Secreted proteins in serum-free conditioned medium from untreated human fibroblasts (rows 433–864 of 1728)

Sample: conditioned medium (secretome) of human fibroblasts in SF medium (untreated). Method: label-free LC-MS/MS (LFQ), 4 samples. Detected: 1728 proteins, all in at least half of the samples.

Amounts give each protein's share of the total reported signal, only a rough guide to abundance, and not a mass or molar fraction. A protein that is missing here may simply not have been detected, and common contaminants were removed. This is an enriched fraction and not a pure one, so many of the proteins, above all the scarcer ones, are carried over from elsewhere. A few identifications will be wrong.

Symbol	Abundance (ppm)
AK2	300
ADSL	300
KRT18	300
NQO1	300
NRCAM	300
RECQL	300
RPS8	300
ITGA3	290
MTPN	290
MAN2A1	290
ARF1	290
HSPA9	290
C1S	290
HMGB1	290
ACO1	290
ADK	290
TSN	290
DUT	290
UCHL3	280
SARS1	280
EIF1/EIF1B	280
GRN	280
MAPK1	280
RPL5	280
IFT25	280
ADAM9	280
GBE1	280
MT2A/MT1G	270
ATOX1	270
HDGF	270
CHORDC1	270
PDIA6	270
PSMB6	270
PSMA3	270
OTUB1	270
MYL12A/MYL12B	270
HSPD1	270
EEF1D	270
FTH1	270
CAPN2	260
TPP2	260
DARS1	260
PAM	260
HNRNPU	260
NPM1	260
EHD4	260
DHX15	260
PGM1	260
PREP	260
OAF	260
RPL30	260
MANF	260
RPL7A	260
ADSS2	260
EHD1	250
IDI1	250
UBE2K	250
ARPC1A	250
ACTL6A	250
PDCD5	250
ROBO1	250
FH	250
ERAP2	250
SERBP1	250
BASP1	250
MMP3	250
TXNDC17	250
SPTBN1	250
HMGA1	250
CBX3	250
PCBP2	250
LAMP1	240
SERPINB5	240
B4GALT1	240
GDI1	240
POFUT1	240
FUS	240
NUDT5	240
CPE	240
ILF3	230
KRT8	230
USP14	230
SET	230
RPL27	230
CLSTN3	230
BMP1	230
RAB7A	230
CD82	230
EPHB2	230
HINT1	230
PTGES3	230
BLVRB	230
CAD	230
VCAN	230
NCAM1	230
RCC2	230
PSMD1	230
CZIB	220
UBE2I	220
NOTCH2	220
LAP3	220
JAG1	220
EPRS1	220
UGDH	220
CNN3	220
SPP1	220
ANP32A	220
DSP	220
NTM	220
RAD23B	220
WDR12	220
RPLP0/RPLP0P6	220
EIF2S1	220
RPS7	220
PSMD11	210
USP5	210
PHPT1	210
LAMB2	210
UGP2	210
YWHAH	210
UBE2D2/UBE2D3	200
POGLUT3	200
MRC2	200
IARS1	200
DHX9	200
PAFAH1B1	200
PFKP	200
CTSZ	200
PSMB1	200
AIMP1	200
TNPO1	200
RPL8	200
MMP14	200
SORD	200
PPIF	200
MAP4	200
GCLM	200
IMPA1	200
FEN1	200
NASP	200
VARS1	200
BCAT1	200
PTPRJ	200
CACHD1	200
PSME2	200
PCDH1	200
FLNC	200
TINAGL1	200
TPM1	200
PGLS	200
BOLA2	200
FST	200
CDC37	190
AKAP12	190
CAT	190
AP1B1	190
VASN	190
PSPH	190
HNRNPAB	190
ANP32B	190
RPL27A	190
SRM	190
NDRG1	190
CACYBP	190
XPNPEP1	190
EIF2S3/EIF2S3B	190
TTLL12	190
FTL	190
GNPNAT1	190
ITGA6	190
MBTPS1	180
COPA	180
VLDLR	180
NUCB2	180
GCLC	180
SFPQ	180
CPPED1	180
RBBP4	180
PFDN2	180
NACA	180
IL1RAP	180
MYG1	180
ELAVL1	180
PSME3	180
RPS19	170
STMN1	170
H2AC14/H2AC12/H2AJ/…	170
ATP1A1	170
TNFRSF21	170
TGFB2	170
ANXA1	170
SKP1	170
CAND1	170
LRP1	170
ENO2	170
HSPE1-MOB4	170
PTPA	170
VAPA	170
PSMB5	170
CYRIB	170
LARS1	170
SLC39A14	170
LRRFIP1	170
PARP1	170
GLOD4	170
MELTF	170
ADAM19	170
ACO2	160
PLIN3	160
PSMD13	160
UBA2	160
SSB	160
ME1	160
POLR2H	160
PSMD12	160
DNPEP	160
PLXNB2	160
PTPRG	160
UGGT1	160
JUP	160
PRDX3	160
PSMB2	160
CAPRIN1	160
CTSA	160
VPS26A	160
SF3B3	160
DSTN	160
PHGDH	160
CS	160
LOXL3	160
MAPRE1	160
TUBA1C	160
RPL4	160
PSMC2	150
NOMO1/NOMO3/NOMO2	150
PPIL1	150
EIF4A3	150
CNBP	150
GALNT1	150
BTD	150
MAN2B2	150
PCMT1	150
DNAJB11	150
CPOX	150
GLG1	150
ARHGAP1	150
BAX	150
CORO1C	150
LRP8	150
ALB	150
CFL2	140
PSMA1	140
KTN1	140
PPP2CA	140
ABHD14B	140
MCM2	140
RPS25	140
OSMR	140
RAC1/RAC3	140
JPT1	140
GNB1	140
EIF3G	140
DHRS2	140
DYNC1I2	140
U2AF2	140
LANCL1	140
ADPRS	140
TRIM25	140
HNRNPH1	140
EIF3I	140
RTN4RL2	140
PSMB3	140
VPS35	140
DKK3	140
RBMX	140
RPS4X	140
RPL3	140
ROBO4	140
PPAT	140
COPB2	140
RDX	130
ANOS1	130
ZYX	130
ENOPH1	130
NECTIN2	130
BUB3	130
PSMA4	130
HIP1R	130
PRSS23	130
DDX1	130
PRPF19	130
EFHD2	130
PFDN6	130
PALM2AKAP2	130
ADI1	130
EIF2B1	130
EIF4G1	130
ST13/ST13P4	130
YARS1	130
UROD	130
CEMIP	130
SEMA4B	130
RPS9	130
ITGA5	130
TAX1BP3	130
CHID1	130
MTHFD1	130
SLC1A5	130
B3GAT3	130
EIF3H	130
RPS3A	130
PPP1CA	130
MAN1A1	130
IPO7	130
ARCN1	130
S100A9	130
FKBP10	130
QDPR	120
EEA1	120
MAN1B1	120
DPYSL3	120
KPNA4	120
PRMT5	120
IPO9	120
SEC31A	120
PRDX2	120
FAH	120
EFNB1	120
GNAI2	120
EIF4E	120
NAA10	120
REXO2	120
RBM8A	120
HNRNPA3	120
RPL24	120
PSMC6	120
H2BC13/H2BC14/H2BC15/…	120
TPP1	120
TRHDE	120
SUSD5	120
SCRN1	120
C1R	120
MAN2B1	120
RAP1B/RAP1BL	120
DTD1	120
NPC2	120
TXNDC12	120
GALNT4	120
TWF1	120
TENM2	120
CAST	120
NAGLU	110
PITPNB	110
SERPINB7	110
PSMD3	110
EGFR	110
MCM6	110
COPG1	110
SMS	110
TBL1XR1	110
GYG1	110
CRIP2	110
PTPRM	110
DLD	110
ERH	110
GNPTG	110
NEO1	110
SUGT1	110
RNASET2	110
GFUS	110
CCN3	110
EIF3B	110
ATP6V1A	110
LAMP2	110
CCBE1	110
METAP2	110
NSFL1C	110
ENG	110
PPID	110
RPS5	110
KIRREL1	110
AP2B1	110
EXOSC2	110
ADAM17	100
MAGOH	100
LMNB2	100
PSMA2	100
RPL36	100
IL6	100
IDE	100
PGM3	100
RAB10	100
MARS1	100
CADM1	100
BLVRA	100
ATP6V1B2	100
SHMT2	100
PRDX5	100
GRB2	100
CAPNS1	100
PITHD1	100
TES	100
TCN2	100
MGAT5	100
ELOC	100
NT5DC1	100
ATP5F1B	100
LACTB2	100
UFM1	100
SOD2	100
PPP3CA/PPP3CB	100
LSM2	100
TATDN1	100
S100A11	100
ALDH9A1	100
CTNNA1	100
GLUD1/GLUD2	100
PFDN5	99
ARPC5L	99
AK1	99
LRRC59	99
NANS	99
CUL4B	99
SUMO1	99
MGAT2	99
CORO1B	98
AKR1C3	98
COPE	98
CUL2	98
ERO1A	98
SEC23B	98
EIF3M	98